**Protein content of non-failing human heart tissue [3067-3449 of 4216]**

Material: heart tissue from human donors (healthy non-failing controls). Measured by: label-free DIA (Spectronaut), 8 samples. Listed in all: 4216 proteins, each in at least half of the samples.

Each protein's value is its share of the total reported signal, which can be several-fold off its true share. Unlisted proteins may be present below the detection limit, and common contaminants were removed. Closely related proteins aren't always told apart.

symbol,name,amount (ppm),detected_in
IFT27,Intraflagellar transport protein 27 homolog,7.7,8/8
MTMR9,Myotubularin-related protein 9,7.7,8/8
MTPAP,"Poly(A) RNA polymerase, mitochondrial",7.7,8/8
OGDHL,"2-oxoglutarate dehydrogenase-like, mitochondrial",7.7,7/8
ADAMTS5,A disintegrin and metalloproteinase with thrombospondin motifs 5,7.7,8/8
PIK3R1,Phosphatidylinositol 3-kinase regulatory subunit alpha,7.7,8/8
NDUFA4L2,NADH dehydrogenase [ubiquinone] 1 alpha subcomplex subunit 4-like 2,7.7,8/8
PLRG1,Pleiotropic regulator 1,7.7,8/8
QTRT1,Queuine tRNA-ribosyltransferase catalytic subunit 1,7.7,8/8
TCF25,Ribosome quality control complex subunit TCF25,7.7,8/8
HSPA4L,Heat shock 70 kDa protein 4L,7.7,8/8
LAMTOR2,Ragulator complex protein LAMTOR2,7.7,8/8
PEA15,Astrocytic phosphoprotein PEA-15,7.7,8/8
IMPA2,Inositol monophosphatase 2,7.7,8/8
ACOT8,Acyl-coenzyme A thioesterase 8,7.7,8/8
CPTP,Ceramide-1-phosphate transfer protein,7.7,8/8
CYBRD1,Plasma membrane ascorbate-dependent reductase CYBRD1,7.7,8/8
SEC61G,Protein transport protein Sec61 subunit gamma,7.7,6/8
UAP1L1,UDP-N-acetylhexosamine pyrophosphorylase-like protein 1,7.6,8/8
RAB9B,Ras-related protein Rab-9B,7.6,8/8
IGSF8,Immunoglobulin superfamily member 8,7.6,8/8
GIPC1,PDZ domain-containing protein GIPC1,7.6,8/8
SETD7,Histone-lysine N-methyltransferase SETD7,7.6,8/8
FHOD3,FH1/FH2 domain-containing protein 3,7.6,8/8
TOM1,Target of Myb1 membrane trafficking protein,7.6,8/8
HPR,Haptoglobin-related protein,7.6,8/8
POGLUT1,Protein O-glucosyltransferase 1,7.6,8/8
MAP4K4,Mitogen-activated protein kinase kinase kinase kinase 4,7.6,8/8
MAGOH,Protein mago nashi homolog,7.6,8/8
CD58,Lymphocyte function-associated antigen 3,7.6,8/8
GLRX5,"Glutaredoxin-related protein 5, mitochondrial",7.6,8/8
RABAC1,Prenylated Rab acceptor protein 1,7.6,7/8
MARK3,MAP/microtubule affinity-regulating kinase 3,7.6,8/8
RANBP3,Ran-binding protein 3,7.6,8/8
SERPINA6,Corticosteroid-binding globulin,7.6,8/8
CHST14,Carbohydrate sulfotransferase 14,7.6,8/8
EXOC5,Exocyst complex component 5,7.5,8/8
ARHGAP10,Rho GTPase-activating protein 10,7.5,8/8
BAG2,BAG family molecular chaperone regulator 2,7.5,8/8
TRAPPC2L,Trafficking protein particle complex subunit 2-like protein,7.5,8/8
ERGIC3,Endoplasmic reticulum-Golgi intermediate compartment protein 3,7.5,8/8
CD300LG,CMRF35-like molecule 9,7.5,8/8
VAT1L,Synaptic vesicle membrane protein VAT-1 homolog-like,7.5,8/8
ECSIT,"Evolutionarily conserved signaling intermediate in Toll pathway, mitochondrial",7.5,8/8
MTUS2,Microtubule-associated tumor suppressor candidate 2,7.5,8/8
RBMXL1,"RNA binding motif protein, X-linked-like-1",7.5,8/8
NOP56,Nucleolar protein 56,7.5,8/8
GLB1,Beta-galactosidase,7.5,8/8
SNAP23,Synaptosomal-associated protein 23,7.5,8/8
FBXO22,F-box only protein 22,7.5,8/8
NMNAT3,Nicotinamide/nicotinic acid mononucleotide adenylyltransferase 3,7.5,8/8
PCOLCE,Procollagen C-endopeptidase enhancer 1,7.5,8/8
RPL36A,Large ribosomal subunit protein eL42,7.5,8/8
HACD2,Very-long-chain (3R)-3-hydroxyacyl-CoA dehydratase 2,7.5,8/8
ZNF22,Zinc finger protein 22,7.5,8/8
SAP18,Histone deacetylase complex subunit SAP18,7.5,8/8
SCRN1,Secernin-1,7.5,8/8
DNAJC7,DnaJ homolog subfamily C member 7,7.5,8/8
POLR2E,"DNA-directed RNA polymerases I, II, and III subunit RPABC1",7.4,8/8
ITGA5,Integrin alpha-5,7.4,8/8
MARCKS,Myristoylated alanine-rich C-kinase substrate,7.4,8/8
MBLAC2,Acyl-coenzyme A thioesterase MBLAC2,7.4,8/8
HBS1L,HBS1-like protein,7.4,8/8
SON,Protein SON,7.4,8/8
PLCL2,Inactive phospholipase C-like protein 2,7.4,8/8
IVNS1ABP,Influenza virus NS1A-binding protein,7.4,8/8
THOC2,THO complex subunit 2,7.4,8/8
HECTD3,E3 ubiquitin-protein ligase HECTD3,7.4,8/8
HLA-DRA,"HLA class II histocompatibility antigen, DR alpha chain",7.4,8/8
TMEM263,Transmembrane protein 263,7.4,8/8
CDC42BPB,Serine/threonine-protein kinase MRCK beta,7.3,8/8
PML,Protein PML,7.3,8/8
NMD3,60S ribosomal export protein NMD3,7.3,8/8
PPM1F,Protein phosphatase 1F,7.3,8/8
PPFIBP1,Liprin-beta-1,7.3,8/8
KPNA1,Importin subunit alpha-5,7.3,8/8
MYO1D,Unconventional myosin-Id,7.3,8/8
GCAT,"2-amino-3-ketobutyrate coenzyme A ligase, mitochondrial",7.3,8/8
CDK16,Cyclin-dependent kinase 16,7.3,8/8
PNPLA8,Calcium-independent phospholipase A2-gamma,7.3,8/8
RSL1D1,Ribosomal L1 domain-containing protein 1,7.3,8/8
TXNDC9,Thioredoxin domain-containing protein 9,7.2,8/8
PLEKHA1,Pleckstrin homology domain-containing family A member 1,7.2,8/8
TP53RK,EKC/KEOPS complex subunit TP53RK,7.2,8/8
LBR,Delta(14)-sterol reductase LBR,7.2,8/8
PLEKHF1,Pleckstrin homology domain-containing family F member 1,7.2,8/8
MYCBP,c-Myc-binding protein,7.2,8/8
TMEM38A,Trimeric intracellular cation channel type A,7.2,8/8
HABP4,Intracellular hyaluronan-binding protein 4,7.2,8/8
PUF60,Poly(U)-binding-splicing factor PUF60,7.2,8/8
UBXN6,UBX domain-containing protein 6,7.2,8/8
PSPH,Phosphoserine phosphatase,7.2,8/8
MPP1,55 kDa erythrocyte membrane protein,7.2,8/8
SZRD1,SUZ RNA-binding domain-containing,7.2,8/8
COPG2,Coatomer subunit gamma-2,7.1,8/8
GTF2I,General transcription factor II-I,7.1,8/8
DPP4,Dipeptidyl peptidase 4,7.1,8/8
CDK18,Cyclin-dependent kinase 18,7.1,8/8
REEP6,Receptor expression-enhancing protein 6,7.1,7/8
TARS3,"Threonine--tRNA ligase 2, cytoplasmic",7.1,8/8
ADAR,Double-stranded RNA-specific adenosine deaminase,7.1,8/8
ELP3,Elongator complex protein 3,7.1,8/8
CCDC50,Coiled-coil domain-containing protein 50,7.1,8/8
DIAPH1,Protein diaphanous homolog 1,7.1,8/8
METTL26,Methyltransferase-like 26,7.1,8/8
DHRSX,Polyprenol dehydrogenase,7.1,8/8
BAX,Apoptosis regulator BAX,7.1,8/8
USP24,Ubiquitin carboxyl-terminal hydrolase 24,7.1,8/8
VMA12,Vacuolar ATPase assembly protein VMA12,7.1,8/8
HNRNPA0,Heterogeneous nuclear ribonucleoprotein A0,7.1,8/8
CAB39L,Calcium-binding protein 39-like,7.1,8/8
PTX3,Pentraxin-related protein PTX3,7.1,8/8
TCERG1,Transcription elongation regulator 1,7.1,8/8
PRRC2C,Protein PRRC2C,7.1,8/8
PDZD11,PDZ domain-containing protein 11,7.1,8/8
MTMR6,"Phosphatidylinositol-3,5-bisphosphate 3-phosphatase MTMR6",7.1,8/8
MTM1,Myotubularin,7.1,8/8
MLF1,Myeloid leukemia factor 1,7.1,8/8
SMAP,Small acidic protein,7.1,7/8
NAA50,N-alpha-acetyltransferase 50,7,8/8
PON2,Serum paraoxonase/arylesterase 2,7,8/8
DRG1,Developmentally-regulated GTP-binding protein 1,7,8/8
RNASE6,Ribonuclease K6,7,8/8
SEH1L,Nucleoporin SEH1,7,8/8
WDR44,WD repeat-containing protein 44,7,8/8
PSME4,Proteasome activator complex subunit 4,7,8/8
C4BPB,C4b-binding protein beta chain,7,6/8
SRP54,Signal recognition particle subunit SRP54,7,8/8
PLTP,Phospholipid transfer protein,7,8/8
SLC25A42,Mitochondrial coenzyme A transporter SLC25A42,7,8/8
INPPL1,"Phosphatidylinositol 3,4,5-trisphosphate 5-phosphatase 2",7,8/8
PSIP1,PC4 and SFRS1-interacting protein,7,8/8
LZIC,Protein LZIC,6.9,8/8
SRPK2,SRSF protein kinase 2,6.9,8/8
CYGB,Cytoglobin,6.9,8/8
SYNE1,Nesprin-1,6.9,8/8
TPD52,Tumor protein D52,6.9,8/8
PLCG1,"1-phosphatidylinositol 4,5-bisphosphate phosphodiesterase gamma-1",6.9,7/8
VPS41,Vacuolar protein sorting-associated protein 41 homolog,6.9,8/8
ARHGAP17,Rho GTPase-activating protein 17,6.9,8/8
SNX18,Sorting nexin-18,6.9,8/8
NUDT21,Cleavage and polyadenylation specificity factor subunit 5,6.9,8/8
MTOR,Serine/threonine-protein kinase mTOR,6.9,8/8
RBM20,RNA-binding protein 20,6.9,8/8
POGLUT3,Protein O-glucosyltransferase 3,6.9,8/8
SLC39A14,Metal cation symporter ZIP14,6.9,8/8
IGHV3-49,Immunoglobulin heavy variable 3-49,6.9,8/8
TMEM106B,Transmembrane protein 106B,6.9,8/8
AIDA,"Axin interactor, dorsalization-associated protein",6.9,8/8
STAB1,Stabilin-1,6.9,8/8
MMRN2,Multimerin-2,6.8,8/8
NQO1,NAD(P)H dehydrogenase [quinone] 1,6.8,8/8
SLC25A40,Mitochondrial glutathione transporter SLC25A40,6.8,8/8
P4HA2,Prolyl 4-hydroxylase subunit alpha-2,6.8,8/8
FBXO40,F-box only protein 40,6.8,8/8
APOBEC3C,DNA dC->dU-editing enzyme APOBEC-3C,6.8,8/8
ZFYVE21,Zinc finger FYVE domain-containing protein 21,6.8,8/8
GAS6,Growth arrest-specific protein 6,6.8,8/8
CREG1,Protein CREG1,6.8,8/8
KIAA1217,Sickle tail protein homolog,6.8,8/8
COLGALT1,Procollagen galactosyltransferase 1,6.8,8/8
ALPL,"Alkaline phosphatase, tissue-nonspecific isozyme",6.8,7/8
CLIP1,CAP-Gly domain-containing linker protein 1,6.8,8/8
CERT1,Ceramide transfer protein,6.8,8/8
PLEKHF2,Pleckstrin homology domain-containing family F member 2,6.8,8/8
NUDT5,ADP-sugar pyrophosphatase,6.8,8/8
SH3D19,SH3 domain-containing protein 19,6.8,8/8
RARRES2,Retinoic acid receptor responder protein 2,6.8,8/8
HDDC3,"Guanosine-3',5'-bis(diphosphate) 3'-pyrophosphohydrolase MESH1",6.8,8/8
NBAS,NBAS subunit of NRZ tethering complex,6.8,8/8
ATP6V1H,V-type proton ATPase subunit H,6.8,8/8
MIA2,Melanoma inhibitory activity protein 2,6.8,7/8
CARM1,Histone-arginine methyltransferase CARM1,6.8,8/8
RMND1,Required for meiotic nuclear division protein 1 homolog,6.8,8/8
TBC1D24,TBC1 domain family member 24,6.8,8/8
GLYR1,Cytokine-like nuclear factor N-PAC,6.8,8/8
SELENOS,Selenoprotein S,6.8,8/8
GIT2,ARF GTPase-activating protein GIT2,6.8,8/8
TRAM1,Translocating chain-associated membrane protein 1,6.7,8/8
CD2AP,CD2-associated protein,6.7,8/8
PEF1,Peflin,6.7,8/8
PAIP1,Polyadenylate-binding protein-interacting protein 1,6.7,8/8
MRPL34,Large ribosomal subunit protein bL34m,6.7,8/8
SF3A3,Splicing factor 3A subunit 3,6.7,8/8
STX18,Syntaxin-18,6.7,8/8
CCDC25,Coiled-coil domain-containing protein 25,6.7,8/8
SMC3,Structural maintenance of chromosomes protein 3,6.7,8/8
PHGDH,D-3-phosphoglycerate dehydrogenase,6.7,8/8
CCDC9B,Coiled-coil domain-containing protein 9B,6.7,8/8
RILP,Rab-interacting lysosomal protein,6.7,8/8
VPS52,Vacuolar protein sorting-associated protein 52 homolog,6.7,8/8
BABAM1,BRISC and BRCA1-A complex member 1,6.7,8/8
FRY,Protein furry homolog,6.7,8/8
CLASP2,CLIP-associating protein 2,6.7,8/8
NAGA,Alpha-N-acetylgalactosaminidase,6.7,8/8
ANP32B,Acidic leucine-rich nuclear phosphoprotein 32 family member B,6.7,8/8
SART3,"Spliceosome associated factor 3, U4/U6 recycling protein",6.7,8/8
NCDN,Neurochondrin,6.7,8/8
MACF1,"Microtubule-actin cross-linking factor 1, isoforms 1/2/3/4/5",6.7,8/8
PLEKHA2,Pleckstrin homology domain-containing family A member 2,6.7,8/8
NUDCD2,NudC domain-containing protein 2,6.7,8/8
PIGT,GPI-anchor transamidase component PIGT,6.7,8/8
FARP1,"FERM, ARHGEF and pleckstrin domain-containing protein 1",6.6,8/8
GCLC,Glutamate--cysteine ligase catalytic subunit,6.6,8/8
MMP2,72 kDa type IV collagenase,6.6,8/8
SH3GL2,Endophilin-A1,6.6,7/8
ANKMY2,Ankyrin repeat and MYND domain-containing protein 2,6.6,8/8
UBE2D2,Ubiquitin-conjugating enzyme E2 D2,6.6,8/8
S100A16,Protein S100-A16,6.6,8/8
GEMIN5,Gem-associated protein 5,6.6,8/8
GNG11,Guanine nucleotide-binding protein G(I)/G(S)/G(O) subunit gamma-11,6.6,8/8
ALKBH7,"Alpha-ketoglutarate-dependent dioxygenase alkB homolog 7, mitochondrial",6.6,8/8
FERMT3,Fermitin family homolog 3,6.6,8/8
ECE1,Endothelin-converting enzyme 1,6.6,8/8
SYNJ1,Synaptojanin-1,6.6,8/8
QSOX1,Sulfhydryl oxidase 1,6.6,8/8
NUP37,Nucleoporin Nup37,6.6,8/8
GGH,Gamma-glutamyl hydrolase,6.6,8/8
SHC1,SHC-transforming protein 1,6.6,8/8
ADCK1,AarF domain-containing protein kinase 1,6.6,8/8
UBA2,SUMO-activating enzyme subunit 2,6.6,8/8
F10,Coagulation factor X,6.6,7/8
PXDN,Peroxidasin homolog,6.6,8/8
GNAI3,Guanine nucleotide-binding protein G(i) subunit alpha-3,6.6,8/8
IGKV1-17,Immunoglobulin kappa variable 1-17,6.6,8/8
TANC1,Protein TANC1,6.6,8/8
PIP4K2B,Phosphatidylinositol 5-phosphate 4-kinase type-2 beta,6.6,8/8
LIN7A,Protein lin-7 homolog A,6.6,8/8
ICAM1,Intercellular adhesion molecule 1,6.6,8/8
OGT,UDP-N-acetylglucosamine--peptide N-acetylglucosaminyltransferase 110 kDa subunit,6.6,8/8
PLVAP,Plasmalemma vesicle-associated protein,6.5,8/8
STAU1,Double-stranded RNA-binding protein Staufen homolog 1,6.5,8/8
C17orf58,UPF0450 protein C17orf58,6.5,8/8
EXOC8,Exocyst complex component 8,6.5,8/8
ROCK2,Rho-associated protein kinase 2,6.5,8/8
TBL2,Transducin beta-like protein 2,6.5,8/8
MNDA,Myeloid cell nuclear differentiation antigen,6.5,8/8
CPSF7,Cleavage and polyadenylation specificity factor subunit 7,6.5,8/8
PLIN1,Perilipin-1,6.5,7/8
APP,Amyloid-beta precursor protein,6.5,8/8
BST1,ADP-ribosyl cyclase/cyclic ADP-ribose hydrolase 2,6.5,8/8
SUGP2,SURP and G-patch domain-containing protein 2,6.5,8/8
EXOC7,Exocyst complex component 7,6.5,8/8
ANKH,Mineralization regulator ANKH,6.5,8/8
NUP93,Nuclear pore complex protein Nup93,6.5,8/8
LPIN1,Phosphatidate phosphatase LPIN1,6.5,8/8
MYO18B,Unconventional myosin-XVIIIb,6.5,8/8
RBM39,RNA-binding protein 39,6.5,8/8
RNF123,E3 ubiquitin-protein ligase RNF123,6.5,8/8
BAD,Bcl2-associated agonist of cell death,6.4,8/8
SF3B1,Splicing factor 3B subunit 1,6.4,8/8
COA7,Cytochrome c oxidase assembly factor 7,6.4,8/8
TRAPPC11,Trafficking protein particle complex subunit 11,6.4,8/8
PNPLA2,Patatin-like phospholipase domain-containing protein 2,6.4,8/8
GCLM,Glutamate--cysteine ligase regulatory subunit,6.4,8/8
KIF1C,Kinesin-like protein KIF1C,6.4,8/8
CYRIB,CYFIP-related Rac1 interactor B,6.4,8/8
CLPP,"ATP-dependent Clp protease proteolytic subunit, mitochondrial",6.4,8/8
NUDT16L1,Tudor-interacting repair regulator protein,6.4,8/8
SLC25A15,Mitochondrial ornithine transporter 1,6.4,5/8
RBM25,RNA-binding protein 25,6.4,8/8
UBTF,Nucleolar transcription factor 1,6.4,8/8
NRBP1,Nuclear receptor-binding protein,6.4,8/8
PGLYRP1,Peptidoglycan recognition protein 1,6.4,8/8
MEST,Mesoderm-specific transcript homolog protein,6.4,7/8
RCC1L,RCC1-like G exchanging factor-like protein,6.4,8/8
RBFOX2/RBFOX1,RNA binding protein fox-1 homolog 2,6.4,8/8
EIPR1,EARP and GARP complex-interacting protein 1,6.4,8/8
TPCN1,Two pore channel protein 1,6.4,8/8
FKBP7,Peptidyl-prolyl cis-trans isomerase FKBP7,6.4,8/8
SEC13,Protein SEC13 homolog,6.4,8/8
ARSA,Arylsulfatase A,6.4,8/8
WDR26,WD repeat-containing protein 26,6.4,8/8
ATP6V0A1,V-type proton ATPase 116 kDa subunit a 1,6.4,8/8
HLA-F,"HLA class I histocompatibility antigen, alpha chain F",6.4,8/8
RAB27A,Ras-related protein Rab-27A,6.3,8/8
NSUN2,RNA cytosine C(5)-methyltransferase NSUN2,6.3,8/8
MGAT1,"Alpha-1,3-mannosyl-glycoprotein 2-beta-N-acetylglucosaminyltransferase",6.3,8/8
DBN1,Drebrin,6.3,8/8
HSP90AB4P,Putative heat shock protein HSP 90-beta 4,6.3,8/8
CDK5,Cyclin-dependent kinase 5,6.3,8/8
OSTC,Oligosaccharyltransferase complex subunit OSTC,6.3,8/8
NUP88,Nuclear pore complex protein Nup88,6.3,8/8
DKC1,H/ACA ribonucleoprotein complex subunit DKC1,6.3,8/8
ODR4,Protein odr-4 homolog,6.3,8/8
HPCAL1,Hippocalcin-like protein 1,6.3,8/8
EPN2,Epsin-2,6.3,8/8
PIP4P2,"Type 2 phosphatidylinositol 4,5-bisphosphate 4-phosphatase",6.3,8/8
RAB31,Ras-related protein Rab-31,6.3,8/8
PRPF31,U4/U6 small nuclear ribonucleoprotein Prp31,6.2,8/8
CYP27A1,"Sterol 26-hydroxylase, mitochondrial",6.2,8/8
SLC9A6,Sodium/hydrogen exchanger 6,6.2,8/8
SNX27,Sorting nexin-27,6.2,8/8
DYNLT3,Dynein light chain Tctex-type 3,6.2,8/8
RNF14,E3 ubiquitin-protein ligase RNF14,6.2,8/8
PEBP4,Phosphatidylethanolamine-binding protein 4,6.2,8/8
NPNT,Nephronectin,6.2,8/8
EMC4,ER membrane protein complex subunit 4,6.2,8/8
ULK3,Serine/threonine-protein kinase ULK3,6.2,8/8
SEL1L,Protein sel-1 homolog 1,6.2,8/8
NUB1,NEDD8 ultimate buster 1,6.2,8/8
DCAF7,DDB1- and CUL4-associated factor 7,6.2,8/8
PPIG,Peptidyl-prolyl cis-trans isomerase G,6.2,8/8
ALDH18A1,Delta-1-pyrroline-5-carboxylate synthase,6.2,8/8
TGFB1I1,Transforming growth factor beta-1-induced transcript 1 protein,6.2,8/8
DNASE2,Deoxyribonuclease-2-alpha,6.2,8/8
VPS33B,Vacuolar protein sorting-associated protein 33B,6.2,8/8
GNAI1,Guanine nucleotide-binding protein G(i) subunit alpha-1,6.2,8/8
HMGN2,Non-histone chromosomal protein HMG-17,6.2,8/8
UBLCP1,Ubiquitin-like domain-containing CTD phosphatase 1,6.2,8/8
TBC1D1,TBC1 domain family member 1,6.2,8/8
NUBP1,Cytosolic Fe-S cluster assembly factor NUBP1,6.2,8/8
GSPT2,Eukaryotic peptide chain release factor GTP-binding subunit ERF3B,6.1,8/8
NCK1,SH2/SH3 adapter protein NCK1,6.1,8/8
INF2,Inverted formin-2,6.1,8/8
JCHAIN,Immunoglobulin J chain,6.1,8/8
DTNB,Dystrobrevin beta,6.1,8/8
NLN,"Neurolysin, mitochondrial",6.1,8/8
FCGR3A,Low affinity immunoglobulin gamma Fc region receptor III-A,6.1,8/8
EIF2AK2,"Interferon-induced, double-stranded RNA-activated protein kinase",6.1,8/8
MSI2,RNA-binding protein Musashi homolog 2,6.1,8/8
RFK,Riboflavin kinase,6.1,8/8
KBTBD11,Kelch repeat and BTB domain-containing protein 11,6.1,8/8
TEFM,"Transcription elongation factor, mitochondrial",6.1,8/8
PNPLA6,Patatin-like phospholipase domain-containing protein 6,6.1,8/8
STRIP1,Striatin-interacting protein 1,6.1,8/8
IGHV3-15,Immunoglobulin heavy variable 3-15,6.1,8/8
CFHR5,Complement factor H-related protein 5,6.1,8/8
BAG6,Large proline-rich protein BAG6,6,8/8
SUSD2,Sushi domain-containing protein 2,6,8/8
PABPN1,Polyadenylate-binding protein 2,6,8/8
COX14,Cytochrome c oxidase assembly protein COX14,6,8/8
MASP1,Mannan-binding lectin serine protease 1,6,8/8
TEX264,Testis-expressed protein 264,6,8/8
DCLK2,Serine/threonine-protein kinase DCLK2,6,8/8
DNAJC10,DnaJ homolog subfamily C member 10,6,8/8
POF1B,Protein POF1B,6,7/8
GALNT2,Polypeptide N-acetylgalactosaminyltransferase 2,6,8/8
PTK2,Focal adhesion kinase 1,6,8/8
EXOC6B,Exocyst complex component 6B,6,8/8
GET1,Guided entry of tail-anchored proteins factor 1,6,6/8
STYXL2,Serine/threonine/tyrosine-interacting-like protein 2,6,8/8
FUBP3,Far upstream element-binding protein 3,6,8/8
SGTA,Small glutamine-rich tetratricopeptide repeat-containing protein alpha,6,8/8
MTPN,Myotrophin,6,8/8
TMOD3,Tropomodulin-3,6,8/8
COMMD1,COMM domain-containing protein 1,6,8/8
ADO,2-aminoethanethiol dioxygenase,6,8/8
GOPC,Golgi-associated PDZ and coiled-coil motif-containing protein,6,8/8
DHX30,ATP-dependent RNA helicase DHX30,6,8/8
CLEC14A,C-type lectin domain family 14 member A,5.9,8/8
OGA,Protein O-GlcNAcase,5.9,8/8
ERC1,ELKS/Rab6-interacting/CAST family member 1,5.9,8/8
VPS35L,VPS35 endosomal protein-sorting factor-like,5.9,8/8
PFAS,Phosphoribosylformylglycinamidine synthase,5.9,8/8
SDSL,Serine dehydratase-like,5.9,7/8
WASF2,Actin-binding protein WASF2,5.9,8/8
PPBP,Platelet basic protein,5.9,8/8
FCN3,Ficolin-3,5.9,8/8
SPARC,SPARC,5.9,8/8
SNCA,Alpha-synuclein,5.9,8/8
VPS11,Vacuolar protein sorting-associated protein 11 homolog,5.9,8/8
EOGT,EGF domain-specific O-linked N-acetylglucosamine transferase,5.9,8/8
GSTM4,Glutathione S-transferase Mu 4,5.9,6/8
TTLL12,Tubulin--tyrosine ligase-like protein 12,5.9,8/8
FKBP10,Peptidyl-prolyl cis-trans isomerase FKBP10,5.9,8/8
AIG1,Androgen-induced gene 1 protein,5.9,8/8
JAM2,Junctional adhesion molecule B,5.9,8/8
CIAPIN1,Anamorsin,5.9,8/8
FBXO3,F-box only protein 3,5.9,8/8
DFFA,DNA fragmentation factor subunit alpha,5.9,8/8
TAOK1,Serine/threonine-protein kinase TAO1,5.9,8/8
EFNA5,Ephrin-A5,5.9,7/8
PPIH,Peptidyl-prolyl cis-trans isomerase H,5.9,8/8
IKBIP,Inhibitor of nuclear factor kappa-B kinase-interacting protein,5.9,7/8
PCOLCE2,Procollagen C-endopeptidase enhancer 2,5.9,8/8
EFNB1,Ephrin-B1,5.9,8/8
WLS,Protein wntless homolog,5.9,8/8
PIP4K2C,Phosphatidylinositol 5-phosphate 4-kinase type-2 gamma,5.8,6/8
ZER1,Protein zer-1 homolog,5.8,8/8
PDIA5,Protein disulfide-isomerase A5,5.8,8/8
IGF2BP2,Insulin-like growth factor 2 mRNA-binding protein 2,5.8,8/8
NUP205,Nuclear pore complex protein Nup205,5.8,8/8